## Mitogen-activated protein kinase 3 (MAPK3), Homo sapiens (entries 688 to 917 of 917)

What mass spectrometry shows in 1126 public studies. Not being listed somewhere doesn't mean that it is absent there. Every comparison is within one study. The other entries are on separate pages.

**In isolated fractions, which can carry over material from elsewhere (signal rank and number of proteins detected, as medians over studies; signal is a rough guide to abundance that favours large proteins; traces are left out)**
  brain microvascular endothelial cells, extracellular vesicles	#560 of 2200 (2 studies, 420 to 690)
  LNCaP cells, extracellular vesicles	#760 of 3800 (1 study)
  frontal cortex, sarkosyl-insoluble fraction	#580 of 2100 (1 study)
  Jurkat cells, extracellular vesicles	#830 of 3600 (1 study)
  engineered vascular tissue, ECM-enriched extract (guanidine)	#1200 of 7800 (1 study)
  fibroblasts, cytosol (Homo sapiens with Murine respirovirus)	#1100 of 5900 (1 study)
  amniotic fluid, extracellular vesicles	#930 of 4100 (2 studies, 720 to 1100)
  cerebral cortex, synaptoneurosomes	#1100 of 5400 (1 study)
  engineered vascular tissue, soluble extract	#1300 of 8100 (1 study)
  fibroblasts, cytosol	#1200 of 6100 (1 study)
  Expi293F cells, extracellular vesicles	#850 of 2900 (1 study)
  retina, RIPA buffer extract	#1100 of 4600 (1 study)
  LAPC-4 cells, extracellular vesicles	#1400 of 5600 (1 study)
  bronchial epithelial cells, mucus	#1200 of 4000 (1 study)
  cerebral cortex, microvessels	#1600 of 6100 (1 study)
  IMR-90 cells, insoluble fraction	#2200 of 7300 (1 study)

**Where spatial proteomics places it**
  cytosol	U2OS cells, HFFF2 cells, HEK293 cells, SGBS adipocytes, SGBS preadipocytes, THP-1 cells, iPSC-CMs
  cytoplasm	MRC-5 cells, fibroblasts

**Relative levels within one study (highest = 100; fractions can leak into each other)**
  MCF7 cells 100, HCC70 cells 74, SK-BR-3 cells 62, LCC2 cells 58, down to BT-549 cells 34
  HCC1419 cells 100, MCF7 cells 88, HCC38 cells 63, T47D cells 61, down to MDA-MB-157 cells 46
  MDA-MB-453 cells 100, HCC1937 cells 90, SUM185PE cells 81, MDA-MB-468 cells 59, down to BT-549 cells 48
  liver sinusoidal endothelial cells 100, hepatic stellate cells 47, Kupffer cells 16
  foreskin fibroblasts 100, embryoid bodies 50, induced pluripotent stem cells 45
  foreskin fibroblasts 100, embryoid bodies 67, embryonic stem cells 56
  TALL-104 cells 100, COG-LL-394h cells 96, NALL-1 cells 93, COG-LL-332h cells 82, down to HPB-ALL cells 41
  TT cells 100, KYSE-270 cells 19, SU.86.86 cells 17, COR-L24 cells 15
  foreskin fibroblasts 100, 2102Ep cells 9, embryonic stem cells 4
  HUVEC 100, iPSC-derived endothelial cells 32, induced pluripotent stem cells 11
  SNU-387 cells 100, HepG2 cells 90, HLE cells 78, HLF cells 77, down to HuH-1 cells 22
  MCF7 cells 100, A431 cells 51, Jurkat cells 43, K562 cells 41, down to BLM cells 21
  Panc 10.05 cells 100, SW1990 cells 35, AsPC-1 cells 15, PANC-1 cells 11, down to HPAC cells 6
  Jurkat cells 100, MCF7 cells 97, HEK293 cells 89, RKO cells 83, down to A549 cells 4
  SNU-387 cells 100, HepG2 cells 91, HLE cells 79, HLF cells 78, down to HuH-1 cells 23
  pancreatic stellate cells 100, PANC-1 and stellate cell co-culture 34, PANC-1 cells 26
  NOMO-1 cells 100, MOLM-16 cells 55, K562 cells 38
  fractions of HEK293T cells: whole 100, microsomes 57, SEC61b-positive ER membrane vesicles 40
  fractions of MDA-MB-231 cells: small extracellular vesicles 100, blebbisomes 27, motile vesicles 26, large extracellular vesicles 21

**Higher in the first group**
  PTGES3 CRISPRi knockdown vs control sgRNA — human 22Rv1 prostate cancer cells expressing CRISPRi — 1.5x (n=3)
  SARS-CoV-2 infection (24 h) vs mock — human Calu-3 cells — 1.5x (n=3)
  day 43 vs day 0 of differentiation — human cerebral organoids derived from stem cells — 1.4x (n=4)
  day 70 vs day 0 of differentiation — human cerebral organoids derived from stem cells — 1.7x (n=4)
  day 120 vs day 0 of differentiation — human cerebral organoids derived from stem cells — 1.9x (n=4)
  differentiated cells vs stem cells — differentiated epithelial cells of human colon organoids grown in vitro vs stem cells of human colon organoids grown in vitro — 2.1x (n=3)
  goblet cells vs stem cells — goblet cells of human colon organoids grown in vitro vs stem cells of human colon organoids grown in vitro — 1.5x (n=3)
  cortical organoids (IDMA medium) vs undifferentiated iPSCs — 10-week cortical organoids differentiated from human induced pluripotent stem cells vs human induced pluripotent stem cells (UCLiOO017-A-1 line) — 4.1x (n=3)
  cortical organoids (BrainPhys medium) vs undifferentiated iPSCs — 10-week cortical organoids differentiated from human induced pluripotent stem cells vs human induced pluripotent stem cells (UCLiOO017-A-1 line) — 2.9x (n=3)
  day 12 of hepatogenic differentiation vs day 0 undifferentiated — human induced pluripotent stem cells undergoing hepatogenic differentiation — 2.8x (n=4)
  day 12 of HC3X differentiation vs day 0 undifferentiated — human induced pluripotent stem cells undergoing hepatogenic differentiation — 3.1x (n=4)
  day 20 of HC3X differentiation vs day 0 undifferentiated — human induced pluripotent stem cells undergoing hepatogenic differentiation — 4.1x (n=4)
  HNF4A DNA-binding domain deletion vs wild type, at day 16 — immature hepatocytes (day 16 of differentiation) derived from human embryonic stem cells — 1.6x (n=4)
  venetoclax-azacitidine resistant subline vs parental — human HL-60 acute myeloid leukemia cells — 2.3x (n=4)
  ionizing radiation-induced senescence vs proliferating cells — human hTERT RPE-1 retinal pigment epithelial cells — 1.7x (n=4)
  replicative senescent vs proliferative — NP-40-insoluble fraction of human IMR90 lung fibroblasts — 1.9x (n=4)
  replicative senescent vs proliferative, both ATP-supplemented — NP-40-insoluble fraction of human IMR90 lung fibroblasts — 1.8x (n=4)
  serum starvation (0.01% FBS, 1 day) vs complete medium — proliferative early-passage human IMR90 lung fibroblasts — 1.7x (n=3)
  induced hepatocytes vs iPSCs, both control — induced hepatocytes differentiated from human iPSCs in culture vs human induced pluripotent stem cells — 2x (n=5)
  Ngn2-induced neurons (18 days) vs hiPSCs — human hiPSC-derived Ngn2-induced neurons vs human hiPSCs — 2x (n=2)
  day 7 of neuronal induction vs undifferentiated iPSCs — human iPSC-derived cells carrying doxycycline-inducible NGN2, cultured feeder-free — 3.4x (n=3)
  day 14 of neuronal induction vs undifferentiated iPSCs — human iPSC-derived cells carrying doxycycline-inducible NGN2, cultured feeder-free — 4.3x (n=3)
  day 60 vs day 5 of maturation, cTnC D65A mutant — human iPSC-derived cardiomyocytes — 2.1x (n=3)
  iPSC-derived endothelial cells (day 21) vs undifferentiated iPSCs — human iPSC-derived endothelial cells vs human induced pluripotent stem cells — 3x (n=3)
  day 17 of differentiation vs day 0 — human induced pluripotent stem cells differentiated into keratinocytes in culture — 2.4x (n=5)
  day 10 of neuronal differentiation vs undifferentiated iPSCs — human KOLF2.1J iPSCs differentiated into neurons in culture — 2.5x (n=5)
  day 14 of neuronal differentiation vs undifferentiated iPSCs — human KOLF2.1J iPSCs differentiated into neurons in culture — 3x (n=5)
  day 21 of neuronal differentiation vs undifferentiated iPSCs — human KOLF2.1J iPSCs differentiated into neurons in culture — 3.1x (n=5)
  day 28 of neuronal differentiation vs undifferentiated iPSCs — human KOLF2.1J iPSCs differentiated into neurons in culture — 2.5x (n=5)
  day 4 of differentiation vs day 0 iPSCs — human Ff-I01 iPSCs differentiated into hepatocyte-like cells in 2D culture — 1.6x (n=2)
  day 21 of differentiation vs day 0 iPSCs — human Ff-I01 iPSCs differentiated into hepatocyte-like cells in 2D culture — 1.9x (n=3)
  basal-out suspension culture vs Matrigel culture, both in differentiation medium for 6 days — human jejunal enteroids derived from adult stem cells — 1.7x (n=4)
  apical-out suspension culture vs Matrigel culture, both in differentiation medium for 6 days — human jejunal enteroids derived from adult stem cells — 2.5x (n=4)
  ATP6V1E1 knockdown vs non-targeting control — lysosomes isolated by Lyso-IP from human K562 CRISPRi cells (total lysosomal extract) — 1.3x (n=3)
  hepatocellular carcinoma tumor vs adjacent non-tumor tissue — liver tissue from patients with hepatocellular carcinoma — 1.6x (n=124)
  lymphocyte-rich hepatocellular carcinoma vs adjacent normal tissue — formalin-fixed paraffin-embedded liver tissue from patients with hepatocellular carcinoma — 1.7x (n=13)
  severe alcohol-related hepatitis vs healthy liver — RIPA-soluble protein fraction of human liver tissue — 1.7x (n=11)
  10 nM R1881 vs ethanol vehicle — human LNCaP cells grown in charcoal-stripped serum medium — 1.6x (n=3)
  TGF-β1 (10 days) vs untreated — human MCF10A cells — 1.9x (n=2)
  pancreatic ductal adenocarcinoma vs normal — formalin-fixed paraffin-embedded pancreas tissue from people — 1.8x (n=9)
  day 59 duct-like organoids vs day 13 pancreatic progenitors — pancreatic cells differentiated in vitro from human embryonic stem cell line HUES8 — 1.4x (n=3)
  STAU1 knockdown vs control — human RD embryonal rhabdomyosarcoma cells — 1.7x (n=3)
  day 3 vs day 0 of neuronal induction, 2D culture — human ReNcell neural stem cells differentiated into neurons — 1.5x (n=2)
  day 8 vs day 0 of neuronal induction, 2D culture — human ReNcell neural stem cells differentiated into neurons — 1.9x (n=2)
  day 18 vs day 0 of neuronal induction, 2D culture — human ReNcell neural stem cells differentiated into neurons — 1.9x (n=2)
  day 8 vs day 0 of neuronal induction, 3D culture — human ReNcell neural stem cells differentiated into neurons — 1.7x (n=2)
  day 18 vs day 0 of neuronal induction, 3D culture — human ReNcell neural stem cells differentiated into neurons — 1.8x (n=2)
  palbociclib alone (enlarged) vs palbociclib plus Torin1 for 6 days — human RPE1 cells arrested in G1 with palbociclib — 1.3x (n=3)
  hypoxia vs normoxia, both at pH 6.4 — human SW1222 colorectal cancer cells — 1.7x (n=3)
  early-onset Alzheimer's disease vs age-matched cognitively unimpaired younger controls — post-mortem middle temporal lobe grey matter from human donors — 1.5x (n=11)
  Sertoli cell only syndrome vs obstructive azoospermia with normal spermatogenesis — formalin-fixed paraffin-embedded testis biopsies from men with azoospermia — 2.2x (n=9)
  reconditioning with whole blood vs decellularized — tissue-engineered human veins — 1.4x (n=15)

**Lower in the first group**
  CR-1-31-B (10 nM, 36 h) vs DMSO — human A375 melanoma cells — 1.8x (n=4)
  SARS-CoV-2 infection vs mock — primary human brain astrocytes cultured from healthy cortical tissue — 1.3x (n=3)
  HIV-1 and SARS-CoV-2 co-infection vs mock — primary human brain astrocytes cultured from healthy cortical tissue — 1.6x (n=3)
  EBV infection (2 days) vs uninfected — primary B cells isolated from human peripheral blood and cultured — 1.5x (n=3)
  EBV infection (4 days) vs uninfected — primary B cells isolated from human peripheral blood and cultured — 1.8x (n=3)
  EBV infection (7 days) vs uninfected — primary B cells isolated from human peripheral blood and cultured — 1.9x (n=3)
  EBV infection (14 days) vs uninfected — primary B cells isolated from human peripheral blood and cultured — 2x (n=3)
  EBV infection (28 days) vs uninfected — primary B cells isolated from human peripheral blood and cultured — 1.8x (n=3)
  adipogenic differentiation (14 days) vs undifferentiated — human bone marrow-derived mesenchymal stromal cells expanded in culture — 2.8x (n=5)
  48 h after BCR stimulation vs before stimulation — primary chronic lymphocytic leukemia B cells from peripheral blood of patients, cultured ex vivo — 1.7x (n=6)
  60 days of differentiation vs undifferentiated stem cells — human neocortex-derived neuroepithelial stem cell cultures — 1.5x (n=3)
  rosiglitazone vs solvent control — adipocytes differentiated in culture from stromal vascular fraction cells of human subcutaneous adipose tissue — 1.6x (n=7)
  CSC-enriched spheroids in serum-free 3D culture vs adherent parental cells in serum-containing medium — human HCT116 colorectal cancer cells — quantified only in parental adherent (n=3)
  HCMV infection (72 h) vs mock, in wild-type cells — human HFF-1 foreskin fibroblasts — 1.7x (n=4)
  HCMV infection (72 h) vs mock, in ZAP knockout cells — human HFF-1 foreskin fibroblasts — 1.8x (n=4)
  day 1 vs day 0 of neuronal differentiation — H9 human embryonic stem cells differentiating into induced neurons by NGN2 induction — 1.4x (n=2)
  day 6 vs day 0 of neuronal differentiation — H9 human embryonic stem cells differentiating into induced neurons by NGN2 induction — 1.5x (n=2)
  iPSC 201B7 vs parental dermal fibroblasts — human induced pluripotent stem cells 201B7 vs human dermal fibroblasts HDF1388 in culture — 2.1x (n=3)
  aneurysm tissue without thrombus vs control aorta — infrarenal abdominal aorta tissue from human adults — 1.5x (n=5)
  chronic BRAF-inhibitor resistant vs parental, both DMSO-treated — human K029A melanoma cells — 1.4x (n=3)
  fibrotic uninvolved airways vs non-fibrotic control airways — airway cells laser-microdissected from human lung tissue sections — 1.7x (n=6)
  fibrotic honeycomb airways vs non-fibrotic control airways — airway cells laser-microdissected from human lung tissue sections — 1.6x (n=6)
  CX-5461 (18 h) vs untreated — human MDA-MB-231 breast cancer cells — 1.6x (n=5)
  500 nM brequinar (7 days) vs DMSO — human PaTu-8902 pancreatic cancer cells — 1.4x (n=3)
  miR-143 mimic vs scrambled control miRNA — primary human retinal endothelial cells — 1.6x (n=4)
  MZ1-resistant vs parental — human SUM159 breast cancer cells — 3.9x (n=4)
  chronic vs acute stimulation at day 6 — in vitro stimulated primary human T cells — 1.7x (n=3)

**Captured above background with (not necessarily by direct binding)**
  FLAG-AK2 pull-down vs empty vector pull-down, both SDA crosslinked in cells — anti-FLAG pull-downs from human 293 cells transfected with FLAG-AK2 vs anti-FLAG pull-downs from human 293 cells transfected with empty vector — 2.1x (n=3)
  FLAG-RSK3 pull-down vs empty FLAG vector pull-down — anti-FLAG pull-downs from human 293GP cells — 13x (n=3)
  AMP-Rlig1 pull-down vs bead control, menadione-treated cells — pull-downs with recombinant AMP-Rlig1 from lysates of human HEK293 Rlig1-knockout cells vs pull-downs with beads alone from lysates of human HEK293 Rlig1-knockout cells — 23x (n=3)
  K57A-Rlig1 pull-down vs bead control, menadione-treated cells — pull-downs with recombinant K57A-Rlig1 from lysates of human HEK293 Rlig1-knockout cells vs pull-downs with beads alone from lysates of human HEK293 Rlig1-knockout cells — 4.8x (n=3)
  FLAG-SCRIB pull-down vs control pull-down — anti-FLAG pull-downs from human HEK293T cells — 57x (n=9)
  Flag-p62 pull-down vs empty vector pull-down — anti-Flag pull-downs from human HEK293T cells — quantified only in Flag-p62 (n=3)
  AKAP2 pull-down vs empty vector pull-down — Strep-Tactin pull-downs from human HEK293T cells — 6.6x (n=3)
  FLAG-MAPK1 pull-down vs empty vector pull-down — anti-FLAG pull-downs from human HKE3 colon cancer cells — 13x (n=6)
  WEL028 (1 µM, 48 h) probe pull-down vs DMSO vehicle, FES S700C knock-in — WEL028 probe streptavidin pull-downs from human HL-60 cells differentiated towards macrophages with PMA (16 nM, 48 h) — quantified only in S700C WEL028 (n=3)
  probe XO44 (2 µM, 1 h) vs DMSO — probe-labelled proteins enriched by NeutrAvidin pull-down from human Jurkat cells — 7x (n=3)
  MFN2 pull-down vs IgG control pull-down, in wild-type cells — anti-MFN2 immunoprecipitations from human MShef11 embryonic stem cells vs anti-IgG control immunoprecipitations from human MShef11 embryonic stem cells — 2x (n=3)
  XO44 probe vs no probe — XO44 probe pull-downs from human MV4-11 cells — quantified only in Probe only (n=2)

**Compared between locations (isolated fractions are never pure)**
  embryonal carcinoma cells vs foreskin fibroblasts — Homo sapiens — 10x lower (n=3)
  cancer-associated fibroblasts vs cancer cell lines — Homo sapiens — 3x higher (n=3)
  nucleus vs cytosol, resting cells — Homo sapiens CD4+ T cells — 5.1x lower (n=3)
  membrane/organelle fraction vs cytosol, resting cells — Homo sapiens CD4+ T cells — 3.1x lower (n=3)
  isolated cerebral vessels vs bulk cortical tissue — cortical brain tissue of healthy adult humans — 3.4x lower (n=4)
  exomeres vs extracellular vesicle pellet, 2D culture — conditioned medium of human DiFi colorectal cancer cells — 5.3x lower (n=3)
  supermeres vs extracellular vesicle pellet, 2D culture — conditioned medium of human DiFi colorectal cancer cells — 3.1x lower (n=3)
  supermeres vs extracellular vesicle pellet, 3D culture — conditioned medium of human DiFi colorectal cancer cells — quantified only in EV pellet 3D (n=3)
  embryonic stem cells vs foreskin fibroblasts — Homo sapiens — 24x lower (n=3)
  epithelium overlying fibroblastic foci vs IPF alveoli — laser-capture microdissected formalin-fixed lung tissue from humans — 3x lower (n=11)
  fibroblasts vs iPSCs — Homo sapiens — 2.2x higher (n=3)
  foreskin fibroblasts vs H9 embryonic stem cells — Homo sapiens — 1.8x higher (n=3)
  foreskin fibroblasts vs HS980 embryonic stem cells — Homo sapiens — 1.4x higher (n=3)
  nuclear vs cytoplasmic fraction, mock-infected — Homo sapiens foreskin fibroblasts — 5.6x lower (n=3)
  nuclear fraction vs cytoplasmic fraction — Homo sapiens HEK293F cells — 2.7x lower (n=4)
  microsomes vs cell lysate — human HEK293T cells expressing cleavable epitope-tagged SEC61b — 1.7x lower (n=3)
  hepatic stellate cells vs hepatocytes — Homo sapiens — quantified only in Stellate cells (n=3)
  HUVECs vs iPSCs — Homo sapiens — 8x higher (n=3)
  hiPS cells vs HEK293 cells, both carrying inducible KRAB-dCas9 — Homo sapiens — 20x lower (n=3)
  KURAMOCHI vs OVSAHO cells — Homo sapiens — 1.7x higher (n=6)
  KURAMOCHI vs NIHOVCAR3 cells — Homo sapiens — 1.7x higher (n=6)
  CD44-negative GLAST-negative oligodendrocyte-like cells vs CD44-positive GLAST-positive astrocyte-like cells — sorted cells of the IDH1-mutant astrocytoma-derived line LGG275 after growth factor withdrawal — 1.7x lower (n=3)
  low-density vs normal-density neutrophils, both from G-CSF-treated donors — Homo sapiens — 4x lower (n=6)
  MCF-7 vs HEK293 cells — Homo sapiens — 5.8x higher (n=3)
  MoVes vs small EVs — extracellular vesicles from human MDA-MB-231 breast cancer cells — 3.5x lower (n=3)
  nucleus vs whole cell input — human neural stem cells — 1.6x lower (n=4)
  nucleus vs cytosol — human neural stem cells — 1.8x lower (n=4)
  fibroblast-like synoviocytes vs mesenchymal stromal cells — Homo sapiens — 1.7x higher (n=5)
  purified myelin vs white matter homogenate — Homo sapiens white matter — 2.8x lower (n=2)

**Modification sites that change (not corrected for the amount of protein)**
  T202 phosphorylation (P27361): 30 min anti-IgM stimulation vs unstimulated, both with DMSO solvent — human BL-2 Burkitt lymphoma cells — 1.8x higher (n=2)
  T202 phosphorylation (P27361): FGF7 (8 min) vs untreated — human BT20 breast cancer cells — 8.8x higher (n=2)
  T202 phosphorylation (P27361): 10% serum (10 min) vs untreated — human cardiac myocytes (HCM) in culture — 7.5x higher (n=4)
  T202 phosphorylation (P27361): 10% serum (10 min) vs untreated — human DLD-1 cells — 43x higher (n=4)
  T202 phosphorylation (P27361): doxycycline-induced KRAS G12D vs vehicle — human iPSC-derived alveolar epithelial type 2 cells carrying doxycycline-inducible KRAS G12D — 1.7x higher (n=4)
  T202 phosphorylation (P27361): long-term estrogen-deprived (LTED) vs parental, both serum-starved and unstimulated — human MCF7 breast cancer cells — 7.8x higher (n=3)
  T202 phosphorylation (P27361): EGF 5 nM (10 min) vs unstimulated in parental cells — human MCF7 breast cancer cells — 39x higher (n=3)
  T202 phosphorylation (P27361): EGF 5 nM (10 min) vs unstimulated in LTED cells — human MCF7 breast cancer cells — 25x higher (n=3)
  T202 phosphorylation (P27361): EGF 5 nM (10 min) vs unstimulated in TAMR cells — human MCF7 breast cancer cells — 50x higher (n=3)
  T202 phosphorylation (P27361): 10% serum (10 min) vs untreated — human ML-1 cells — 16x higher (n=4)
  T202 phosphorylation (P27361): USP7 inhibitor (2 h) vs untreated — human retinal pigment epithelial cells — 1.5x higher (n=3)
  T202 phosphorylation (P27361): okadaic acid vs untreated — human retinal pigment epithelial cells — 3.1x higher (n=3)
  T202 phosphorylation (P27361): DYRK1B-SFB overexpression (doxycycline, 36 h) vs DYRK1B control line — human RPE1 epithelial cells — 1.9x higher (n=2)
  T202 phosphorylation (P27361): 2 µM rosiglitazone vs solvent control — differentiated human SGBS adipocytes at day 12 — 2.1x lower (n=4)
  T202 phosphorylation (P27361): insulin (10 nM, 15 min) vs unstimulated — human SH-SY5Y neuroblastoma cells, serum-starved for 4 h — 3.4x higher (n=5)
  T202 phosphorylation (P27361): IGF-1 (10 nM, 15 min) vs unstimulated — human SH-SY5Y neuroblastoma cells, serum-starved for 4 h — 3.6x higher (n=6)
  T202 phosphorylation (P27361): 1Ins analog (10 nM, 15 min) vs unstimulated — human SH-SY5Y neuroblastoma cells, serum-starved for 4 h — 5.7x higher (n=6)
  T202 phosphorylation (P27361): SCF (8 min) vs untreated — human skin-derived mast cells cultured from skin — quantified only in SCF 8 min (n=3)
  T202 phosphorylation (P27361): SCF (30 min) vs untreated — human skin-derived mast cells cultured from skin — quantified only in SCF 30 min (n=3)
  T202 phosphorylation (P27361): SCF (8 min) vs untreated — human skin-derived mast cells cultured from foreskin tissue — quantified only in SCF 8 min (n=3)
  T202 phosphorylation (P27361): SCF (30 min) vs untreated — human skin-derived mast cells cultured from foreskin tissue — quantified only in SCF 30 min (n=3)
  T202 phosphorylation (P27361): LB-100 (4 µM, 12 h) vs untreated — human SW-480 colorectal adenocarcinoma cells — 3.2x higher (n=4)
  T202 phosphorylation (P27361): hypoxia and glucose deprivation vs normoxia and glucose-replete — human T24 bladder cancer cells — 4.3x lower (n=3)
  T202 phosphorylation (P27361): trametinib (1 µM, 2 h) vs DMSO — human WM239a melanoma cells stably expressing BRAF V600E — 3.6x lower (n=4)
  T202 and/or Y204 phosphorylation (P27361): imatinib vs untreated in K562 — human K562 chronic myeloid leukemia cells and their imatinib-resistant derivative ImR — 3x lower (n=4)
  T207 phosphorylation (P27361): long-term estrogen-deprived (LTED) vs parental, both serum-starved and unstimulated — human MCF7 breast cancer cells — 7.1x higher (n=3)
  T207 phosphorylation (P27361): EGF 5 nM (10 min) vs unstimulated in parental cells — human MCF7 breast cancer cells — 39x higher (n=3)
  T207 phosphorylation (P27361): EGF 5 nM (10 min) vs unstimulated in LTED cells — human MCF7 breast cancer cells — 28x higher (n=3)
  T207 phosphorylation (P27361): EGF 5 nM (10 min) vs unstimulated in TAMR cells — human MCF7 breast cancer cells — 50x higher (n=3)
  T207 phosphorylation (P27361): 2 µM rosiglitazone vs solvent control — differentiated human SGBS adipocytes at day 12 — 2x lower (n=4)
  T207 phosphorylation (P27361): insulin (10 nM, 15 min) vs unstimulated — human SH-SY5Y neuroblastoma cells, serum-starved for 4 h — 3.4x higher (n=5)
  T207 phosphorylation (P27361): IGF-1 (10 nM, 15 min) vs unstimulated — human SH-SY5Y neuroblastoma cells, serum-starved for 4 h — 3.8x higher (n=6)
  T207 phosphorylation (P27361): 1Ins analog (10 nM, 15 min) vs unstimulated — human SH-SY5Y neuroblastoma cells, serum-starved for 4 h — 6x higher (n=6)
  Y204 phosphorylation (P27361): 30 min anti-IgM stimulation vs unstimulated, both with DMSO solvent — human BL-2 Burkitt lymphoma cells — 1.8x higher (n=2)
  Y204 phosphotyrosine (P27361): CRP-XL (10 µg/ml, 5 min) vs resting — washed blood platelets from healthy adult volunteers — 7x higher (n=5)
  Y204 phosphorylation (P27361): FGF7 (8 min) vs untreated — human BT20 breast cancer cells — 4.7x higher (n=2)
  Y204 phosphorylation (P27361): 10% serum (10 min) vs untreated — human BT-474 cells — 1.8x higher (n=4)
  Y204 phosphorylation (P27361): bFGF (50 ng/ml, 5 min) vs PBS, both with DMSO pretreatment — human D425 medulloblastoma cells — 3x higher (n=3)
  Y204 phosphorylation (P27361): bFGF (50 ng/ml, 5 min) vs PBS, both with C7 pretreatment — human D425 medulloblastoma cells — 1.9x higher (n=2)
  Y204 phosphorylation (P27361): bFGF (50 ng/ml, 5 min) vs PBS, both with Prostetin pretreatment — human D425 medulloblastoma cells — 3.9x higher (n=3)
  Y204 phosphorylation (P27361): 10% serum (10 min) vs untreated — human DLD-1 cells — 3.7x higher (n=4)
  Y204 tyrosine phosphorylation (P27361): CSK inhibitor (15 min) vs DMSO — human DOHH2 B-cell lymphoma cells — 3.7x higher (n=3)
  Y204 tyrosine phosphorylation (P27361): CSK inhibitor (120 min) vs DMSO — human DOHH2 B-cell lymphoma cells — 1.9x higher (n=3)
  Y204 phosphorylation (P27361): MRTX1257 (24 h) vs DMSO — human NCI-H358 lung cancer cells — 1.7x lower (n=4)
  Y204 phosphorylation (P27361): 10% serum (10 min) vs untreated — human HaCaT cells — 6.5x higher (n=4)
  Y204 tyrosine phosphorylation (P27361): CSK inhibitor (15 min) vs DMSO — human HBL1 B-cell lymphoma cells — 1.8x lower (n=3)
  Y204 tyrosine phosphorylation (P27361): CSK inhibitor (120 min) vs DMSO — human HBL1 B-cell lymphoma cells — 3.4x lower (n=3)
  Y204 phosphorylation (P27361): 10% serum (10 min) vs untreated — human HepG2 cells — 4.5x higher (n=4)
  Y204 phosphorylation (P27361): 10% serum (10 min) vs untreated — human MIA PaCa-2 cells — 1.9x higher (n=4)
  Y204 phosphotyrosine (pY-IP enriched phosphorylation) (P27361): 100 nM midostaurin vs vehicle — human MV4-11 leukemia cells — 9.6x lower (n=2)
  Y204 phosphotyrosine (pY-IP enriched phosphorylation) (P27361): 10000 nM midostaurin vs vehicle — human MV4-11 leukemia cells — 13x lower (n=2)
  Y204 phosphorylation (P27361): brigatinib (2.5 µM, 1 h) vs untreated — human OVCAR-8 ovarian cancer cells — 2.1x lower (n=3)
  Y204 phosphorylation (P27361): brigatinib (2.5 µM, 24 h) vs untreated — human OVCAR-8 ovarian cancer cells — 1.7x lower (n=3)
  Y204 phosphorylation (P27361): USP7 inhibitor (2 h) vs untreated — human retinal pigment epithelial cells — 1.5x higher (n=3)
  Y204 phosphorylation (P27361): okadaic acid vs untreated — human retinal pigment epithelial cells — 2.1x higher (n=3)
  Y204 phosphorylation (P27361): 2 µM rosiglitazone vs solvent control — differentiated human SGBS adipocytes at day 12 — 1.9x lower (n=4)
  Y204 phosphorylation (P27361): NGF for 10 min vs unstimulated — human SH-SY5Y neuroblastoma cells stably expressing TrkA — 7.6x higher (n=3)
  Y204 phosphorylation (P27361): IGF-1 (10 nM, 15 min) vs unstimulated — human SH-SY5Y neuroblastoma cells, serum-starved for 4 h — 2.8x higher (n=6)
  Y204 phosphorylation (P27361): 1Ins analog (10 nM, 15 min) vs unstimulated — human SH-SY5Y neuroblastoma cells, serum-starved for 4 h — 2.9x higher (n=6)
  Y204 phosphorylation (P27361): SCF (8 min) vs untreated — human skin-derived mast cells cultured from skin — quantified only in SCF 8 min (n=3)
  Y204 phosphorylation (P27361): SCF (30 min) vs untreated — human skin-derived mast cells cultured from skin — quantified only in SCF 30 min (n=3)
  Y204 phosphorylation (P27361): SCF (8 min) vs untreated — human skin-derived mast cells cultured from foreskin tissue — quantified only in SCF 8 min (n=3)
  Y204 phosphorylation (P27361): SCF (30 min) vs untreated — human skin-derived mast cells cultured from foreskin tissue — quantified only in SCF 30 min (n=3)
  Y204 phosphorylation (P27361): regorafenib, selumetinib, vemurafenib and GDC-0994 combination vs vehicle — human SW620 colorectal carcinoma cells — 4.2x lower (n=2)
  Y204 phosphorylation (P27361): MRTX1257 (24 h) vs DMSO — human SW837 colorectal cancer cells — 1.3x lower (n=4)
  Y204 phosphotyrosine (P27361): BTK L528W vs wild-type BTK, both DMSO-treated — human TMD8 lymphoma cells expressing BTK — 1.7x higher (n=2)
  Y204 phosphotyrosine (P27361): pirtobrutinib vs DMSO in wild-type BTK cells — human TMD8 lymphoma cells expressing BTK — 2.8x higher (n=2)
  Y204 phosphotyrosine (P27361): pirtobrutinib vs DMSO in BTK L528W cells — human TMD8 lymphoma cells expressing BTK — 2x higher (n=3)
  Y204 tyrosine phosphorylation (P27361): 3-IB-PP1 (15 min) vs DMSO — human TMD8 B-cell lymphoma cells expressing analog-sensitive CSK-T266G — 2.3x lower (n=2)
  Y204 tyrosine phosphorylation (P27361): CSK inhibitor (120 min) vs DMSO — human TMD8 B-cell lymphoma cells — 1.6x lower (n=3)
  Y204 phosphorylation (P27361): 1 µM ALGERNON (72 h) vs untreated — human U251 glioblastoma cells — 3.8x higher (n=4)
  Y204 phosphorylation (P27361): trametinib (1 µM, 2 h) vs DMSO — human WM239a melanoma cells stably expressing BRAF V600E — 16x lower (n=4)
  Y204 phosphotyrosine (P27361): ETC-159 (56 h) vs vehicle — orthotopic xenograft tumours of human HPAF-II pancreatic cancer cells in NSG mice — 2.5x higher (n=5)